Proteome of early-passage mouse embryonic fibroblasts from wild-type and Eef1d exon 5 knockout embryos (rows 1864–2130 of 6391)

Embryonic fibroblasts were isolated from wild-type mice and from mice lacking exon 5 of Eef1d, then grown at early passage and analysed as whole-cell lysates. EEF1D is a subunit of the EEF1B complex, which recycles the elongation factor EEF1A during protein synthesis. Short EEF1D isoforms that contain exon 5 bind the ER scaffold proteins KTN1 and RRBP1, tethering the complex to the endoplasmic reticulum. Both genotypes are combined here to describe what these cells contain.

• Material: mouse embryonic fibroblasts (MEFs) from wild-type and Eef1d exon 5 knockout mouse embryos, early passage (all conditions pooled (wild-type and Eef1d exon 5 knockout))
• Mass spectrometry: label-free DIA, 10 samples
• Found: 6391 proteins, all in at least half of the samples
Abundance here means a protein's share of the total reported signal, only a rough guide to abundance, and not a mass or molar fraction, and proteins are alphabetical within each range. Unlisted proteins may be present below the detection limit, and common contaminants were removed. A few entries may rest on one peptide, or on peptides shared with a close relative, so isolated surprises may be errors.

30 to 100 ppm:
Abcc1 (Multidrug resistance-associated protein 1); Abcg2 (Broad substrate specificity ATP-binding cassette transporter ABCG2); Acaa1a (3-ketoacyl-CoA thiolase A, peroxisomal); Aco1 (Cytoplasmic aconitate hydratase); Acta1 (Actin, alpha skeletal muscle); Actb (Actin, cytoplasmic 1); Afg3l2 (Mitochondrial inner membrane m-AAA protease component AFG3L2); Agpat1 (1-acyl-sn-glycerol-3-phosphate acyltransferase alpha); Alad (Delta-aminolevulinic acid dehydratase); Aldh9a1 (4-trimethylaminobutyraldehyde dehydrogenase); Alg8 (Dolichyl pyrophosphate Glc1Man9GlcNAc2 alpha-1,3-glucosyltransferase); Anapc13 (Anaphase-promoting complex subunit 13); Ankrd17 (Ankyrin repeat domain-containing protein 17); Anln (Anillin); Apmap (Adipocyte plasma membrane-associated protein).
Apool (MICOS complex subunit Mic27); Arhgdib (Rho GDP-dissociation inhibitor 2); Arhgef12 (Rho guanine nucleotide exchange factor 12); Armc1 (Armadillo repeat-containing protein 1); Atp2b1 (Plasma membrane calcium-transporting ATPase 1); Atp6v0a1 (V-type proton ATPase 116 kDa subunit a 1); Bcl7c (B-cell CLL/lymphoma 7 protein family member C); Birc6 (Dual E2 ubiquitin-conjugating enzyme/E3 ubiquitin-protein ligase BIRC6); Bpnt1 (3'(2'),5'-bisphosphate nucleotidase 1); Bri3bp (BRI3-binding protein); Cab39 (Calcium-binding protein 39); Camk2g (Calcium/calmodulin-dependent protein kinase type II subunit gamma); Capn6 (Calpain-6); Ccar1 (Cell division cycle and apoptosis regulator protein 1); Ccs (Copper chaperone for superoxide dismutase).
Cdc26 (Anaphase-promoting complex subunit CDC26); Cdc34 (Ubiquitin-conjugating enzyme E2 R1); Cdh11 (Cadherin-11); Cdk7 (Cyclin-dependent kinase 7); Cdk9 (Cyclin-dependent kinase 9); Cebpz (CCAAT/enhancer-binding protein zeta); Cep170 (Centrosomal protein of 170 kDa); Cgrrf1 (Cell growth regulator with RING finger domain protein 1); Chordc1 (Cysteine and histidine-rich domain-containing protein 1); Cks2 (Cyclin-dependent kinases regulatory subunit 2); Clasp1 (CLIP-associating protein 1); Clcn5 (H(+)/Cl(-) exchange transporter 5); Clip2 (CAP-Gly domain-containing linker protein 2); Clptm1 (Putative lipid scramblase CLPTM1); Colec12 (Collectin-12).
Commd10 (COMM domain-containing protein 10); Commd2 (COMM domain-containing protein 2); Cpsf2 (Cleavage and polyadenylation specificity factor subunit 2); Creld2 (Protein disulfide isomerase Creld2); Cryzl1 (Quinone oxidoreductase-like protein 1); Cthrc1 (Collagen triple helix repeat-containing protein 1); Cttnbp2nl (CTTNBP2 N-terminal-like protein); Cul3 (Cullin-3); Cyb5a (Cytochrome b5); Cycs (Cytochrome c, somatic); Dab2 (Disabled homolog 2); Dag1 (Dystroglycan 1); Dctn2 (Dynactin subunit 2); Dctn4 (Dynactin subunit 4); Ddx20 (Probable ATP-dependent RNA helicase DDX20).
Ddx39b (Spliceosome RNA helicase Ddx39b); Ddx3x (ATP-dependent RNA helicase DDX3X); Des (Desmin); Dglucy (D-glutamate cyclase, mitochondrial); Dhx29 (ATP-dependent RNA helicase DHX29); Dkc1 (H/ACA ribonucleoprotein complex subunit DKC1); Dlgap5 (Disks large-associated protein 5); Dnajc24 (DnaJ homolog subfamily C member 24); Dnajc9 (DnaJ homolog subfamily C member 9); Dnttip2 (Deoxynucleotidyltransferase terminal-interacting protein 2); Dock1 (Dedicator of cytokinesis protein 1); Ece1 (Endothelin-converting enzyme 1); Eci1 (Enoyl-CoA delta isomerase 1, mitochondrial); Eif2b1 (Translation initiation factor eIF2B subunit alpha); Emc7 (Endoplasmic reticulum membrane protein complex subunit 7).
Erlin2 (Erlin-2); Exosc8 (Exosome complex component RRP43); Fen1 (Flap endonuclease 1); Fip1l1 (Pre-mRNA 3'-end-processing factor FIP1); Fnta (Protein farnesyltransferase/geranylgeranyltransferase type-1 subunit alpha); Frg1 (Protein FRG1); Gale (UDP-glucose 4-epimerase); Gas2 (Growth arrest-specific protein 2); Gja1 (Gap junction alpha-1 protein); Gmppa (Mannose-1-phosphate guanylyltransferase regulatory subunit alpha); Grb2 (Growth factor receptor-bound protein 2); Grsf1 (G-rich sequence factor 1); Gys1 (Glycogen [starch] synthase, muscle); H1-2 (Histone H1.2); Hdgfl2 (Hepatoma-derived growth factor-related protein 2).
Heatr3 (HEAT repeat-containing protein 3); Hells (Lymphocyte-specific helicase); Herc4 (Probable E3 ubiquitin-protein ligase HERC4); Hgs (Hepatocyte growth factor-regulated tyrosine kinase substrate); Hnrnpul1 (Heterogeneous nuclear ribonucleoprotein U-like protein 1); Hs1bp3 (HCLS1-binding protein 3); Hs2st1 (Heparan sulfate 2-O-sulfotransferase 1); Hspbap1 (HSPB1-associated protein 1); Ifitm2 (Interferon-induced transmembrane protein 2); Igf2bp3 (Insulin-like growth factor 2 mRNA-binding protein 3); Impdh1 (Inosine-5'-monophosphate dehydrogenase 1); Ints3 (Integrator complex subunit 3); Irf2bp2 (Interferon regulatory factor 2-binding protein 2); Isoc1 (Isochorismatase domain-containing protein 1); Jmjd6 (Bifunctional arginine demethylase and lysyl-hydroxylase JMJD6).
Kif11 (Kinesin-like protein KIF11); Kif23 (Kinesin-like protein KIF23); Kntc1 (Kinetochore-associated protein 1); Krr1 (KRR1 small subunit processome component homolog); Ldlr (Low-density lipoprotein receptor); Lemd3 (Inner nuclear membrane protein Man1); Lgalsl (Galectin-related protein); Lmf2 (Lipase maturation factor 2); Lmnb2 (Lamin-B2); Loxl3 (Lysyl oxidase homolog 3); Ltbp1 (Latent-transforming growth factor beta-binding protein 1); Luc7l3 (Luc7-like protein 3); Lypla1 (Acyl-protein thioesterase 1); M6pr (Cation-dependent mannose-6-phosphate receptor); Macf1.
Magt1 (Dolichyl-diphosphooligosaccharide--protein glycosyltransferase subunit MAGT1); Map2 (Microtubule-associated protein 2); Marcksl1 (MARCKS-related protein); Metap1 (Methionine aminopeptidase 1); Mettl9 (Protein-L-histidine N-pros-methyltransferase); Mgp (Matrix Gla protein); Mia2 (Melanoma inhibitory activity protein 2); Mki67 (Proliferation marker protein Ki-67); Mprip (Myosin phosphatase Rho-interacting protein); Mrc2 (C-type mannose receptor 2); Mrpl4 (Large ribosomal subunit protein uL4m); Mrpl43 (Large ribosomal subunit protein mL43); Mrpl58 (Large ribosomal subunit protein mL62); Mrps10 (Small ribosomal subunit protein uS10m); Mrps26 (Small ribosomal subunit protein mS26).
Mrps34 (Small ribosomal subunit protein mS34); Msh2 (DNA mismatch repair protein Msh2); Mtch1 (Mitochondrial carrier homolog 1); Ncoa5 (Nuclear receptor coactivator 5); Ndufa3 (NADH dehydrogenase [ubiquinone] 1 alpha subcomplex subunit 3); Ndufa9 (NADH dehydrogenase [ubiquinone] 1 alpha subcomplex subunit 9, mitochondrial); Nenf (Neudesin); Nid1 (Nidogen-1); Nit2 (Omega-amidase NIT2); Nr3c1 (Glucocorticoid receptor); Nudcd1 (NudC domain-containing protein 1); Nufip2 (FMR1-interacting protein NUFIP2); Numbl (Numb-like protein); Nup133 (Nuclear pore complex protein Nup133); Nup188 (Nucleoporin NUP188).
Nup35 (Nucleoporin NUP35); Nup62 (Nuclear pore glycoprotein p62); Nup85 (Nuclear pore complex protein Nup85); Osbpl9 (Oxysterol-binding protein-related protein 9); Paip1 (Polyadenylate-binding protein-interacting protein 1); Palm (Paralemmin-1); Pbrm1 (Protein polybromo-1); Pcyt1a (Choline-phosphate cytidylyltransferase A); Pcyt2 (Ethanolamine-phosphate cytidylyltransferase); Pdcd11 (Protein RRP5 homolog); Pea15 (Astrocytic phosphoprotein PEA-15); Pepd (Xaa-Pro dipeptidase); Pgp (Glycerol-3-phosphate phosphatase); Pgs1 (CDP-diacylglycerol--glycerol-3-phosphate 3-phosphatidyltransferase, mitochondrial); Phax (Phosphorylated adapter RNA export protein).
Phldb1 (Pleckstrin homology-like domain family B member 1); Phldb2 (Pleckstrin homology-like domain family B member 2); Piezo1 (Piezo-type mechanosensitive ion channel component 1); Pigs (GPI-anchor transamidase component PIGS); Pik3c3 (Phosphatidylinositol 3-kinase catalytic subunit type 3); Pkn2 (Serine/threonine-protein kinase N2); Plcb3 (1-phosphatidylinositol 4,5-bisphosphate phosphodiesterase beta-3); Plcd1 (1-phosphatidylinositol 4,5-bisphosphate phosphodiesterase delta-1); Pnn (Pinin); Poglut1 (Protein O-glucosyltransferase 1); Pola1 (DNA polymerase alpha catalytic subunit); Poldip2 (Polymerase delta-interacting protein 2); Polr1d (DNA-directed RNA polymerases I and III subunit RPAC2); Polr2h (DNA-directed RNA polymerases I, II, and III subunit RPABC3); Ppp2r1b (Serine/threonine-protein phosphatase 2A 65 kDa regulatory subunit A beta isoform).
Ppp2r5c (Serine/threonine-protein phosphatase 2A 56 kDa regulatory subunit gamma isoform); Ppp4r3a (Serine/threonine-protein phosphatase 4 regulatory subunit 3A); Prpf3 (U4/U6 small nuclear ribonucleoprotein Prp3); Prrc2b (Protein PRRC2B); Psmb3 (Proteasome subunit beta type-3); Ptx3 (Pentraxin-related protein PTX3); Pum1 (Pumilio homolog 1); Pum2 (Pumilio homolog 2); Rab10 (Ras-related protein Rab-10); Rab3gap2 (Rab3 GTPase-activating protein non-catalytic subunit); Rai14 (Ankycorbin); Raver1 (Ribonucleoprotein PTB-binding 1); Rbm26 (RNA-binding protein 26); Rbms2 (RNA-binding motif, single-stranded-interacting protein 2); Rcor1 (REST corepressor 1).
Rnf213 (E3 ubiquitin-protein ligase RNF213); Rock1 (Rho-associated protein kinase 1); Rplp1 (Large ribosomal subunit protein P1); Rps6ka3 (Ribosomal protein S6 kinase alpha-3); Rras2 (Ras-related protein R-Ras2); Rrp1b (Ribosomal RNA processing protein 1 homolog B); Rwdd4 (RWD domain-containing protein 4); Sdad1 (Protein SDA1 homolog); Sec16a (Protein transport protein Sec16A); Sec24a (Protein transport protein Sec24A); Selenoh (Selenoprotein H); Sf3a3 (Splicing factor 3A subunit 3); Sfxn1 (Sideroflexin-1); Shc1 (SHC-transforming protein 1); Slc12a7 (Solute carrier family 12 member 7).
Slc1a5 (Neutral amino acid transporter B(0)); Slc35b2 (Adenosine 3'-phospho 5'-phosphosulfate transporter 1); Slc38a2 (Sodium-coupled neutral amino acid symporter 2); Slc44a2 (Choline transporter-like protein 2); Slk (STE20-like serine/threonine-protein kinase); Smarcc2 (SWI/SNF complex subunit SMARCC2); Snap29 (Synaptosomal-associated protein 29); Snx17 (Sorting nexin-17); Soat1 (Sterol O-acyltransferase 1); Spag9 (C-Jun-amino-terminal kinase-interacting protein 4); Src (Proto-oncogene tyrosine-protein kinase Src); Srp14 (Signal recognition particle 14 kDa protein); Ssr1 (Translocon-associated protein subunit alpha); Stau1 (Double-stranded RNA-binding protein Staufen homolog 1); Steap3 (Metalloreductase STEAP3).
Stk38 (Serine/threonine-protein kinase 38); Stoml2 (Stomatin-like protein 2, mitochondrial); Strip1 (Striatin-interacting protein 1); Strn3 (Striatin-3); Stx4 (Syntaxin-4); Sumf2 (Inactive C-alpha-formylglycine-generating enzyme 2); Sypl1 (Synaptophysin-like protein 1); Tars2 (Threonine--tRNA ligase, mitochondrial); Tbcd (Tubulin-specific chaperone D); Tmed1 (Transmembrane emp24 domain-containing protein 1); Tmed2 (Transmembrane emp24 domain-containing protein 2); Tmem11 (Transmembrane protein 11, mitochondrial); Tmem165 (Putative divalent cation/proton antiporter TMEM165); Tmem263 (Transmembrane protein 263); Tpd52l2 (Tumor protein D54).
Trappc2l (Trafficking protein particle complex subunit 2-like protein); Trim47 (E3 ubiquitin-protein ligase TRIM47); Ttc9c (Tetratricopeptide repeat protein 9C); U2surp (U2 snRNP-associated SURP motif-containing protein); Ube2v1 (Ubiquitin-conjugating enzyme E2 variant 1); Ube2z (Ubiquitin-conjugating enzyme E2 Z); Ube4b (Ubiquitin conjugation factor E4 B); Uchl1 (Ubiquitin carboxyl-terminal hydrolase isozyme L1); Uck2 (Uridine-cytidine kinase 2); Usp39 (Ubiquitin carboxyl-terminal hydrolase 39); Usp4 (Ubiquitin carboxyl-terminal hydrolase 4); Utp3 (Something about silencing protein 10); Vcam1 (Vascular cell adhesion protein 1); Vmp1 (Vacuole membrane protein 1); Vps16 (Vacuolar protein sorting-associated protein 16 homolog).
Vps45 (Vacuolar protein sorting-associated protein 45); Vps4a (Vacuolar protein sorting-associated protein 4A); Washc4 (WASH complex subunit 4); Wbp2 (WW domain-binding protein 2); Wdr5 (WD repeat-containing protein 5); Wdr82 (WD repeat-containing protein 82); Wipi2 (WD repeat domain phosphoinositide-interacting protein 2); Wrnip1 (ATPase WRNIP1); Xpot (Exportin-T); Yars2 (Tyrosine--tRNA ligase, mitochondrial); Zc2hc1a (Zinc finger C2HC domain-containing protein 1A); Zc3hav1 (Zinc finger CCCH-type antiviral protein 1).